# Drosophila melanogaster Phospholipase A2 (CG1672)

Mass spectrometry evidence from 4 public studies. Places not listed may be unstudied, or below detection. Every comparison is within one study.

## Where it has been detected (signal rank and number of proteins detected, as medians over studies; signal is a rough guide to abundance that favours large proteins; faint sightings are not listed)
  prepupa; no. 4300 of 6900 (1 study)

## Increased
  salm knockdown vs wild type — indirect flight muscles of adult Drosophila melanogaster — 2.7x (n=2)
  Lsp2 knockdown vs control — Drosophila melanogaster prepupae — 1.9x (n=6)

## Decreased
  heterozygous dilp1 mutation vs mtDNA mutator alone — whole third instar Drosophila melanogaster larvae — 1.7x (n=4)

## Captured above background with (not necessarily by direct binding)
  Golgi Mgat2-TurboID vs lacZ without TurboID — NeutrAvidin pull-downs of biotinylated proteins from fat body of non-ablated Drosophila melanogaster larvae, sampled at the 6 h time point — 19x (n=3)
  Golgi Mgat2-TurboID vs cytosolic V5-TurboID — biotinylated proteins pulled down from larval hemolymph of Drosophila melanogaster expressing a biotin ligase in the fat body — 80x (n=3)
  Golgi Mgat2-TurboID vs lacZ control without TurboID — biotinylated proteins pulled down from larval hemolymph of Drosophila melanogaster expressing a biotin ligase in the fat body — quantified only in Golgi Mgat2-TurboID (n=3)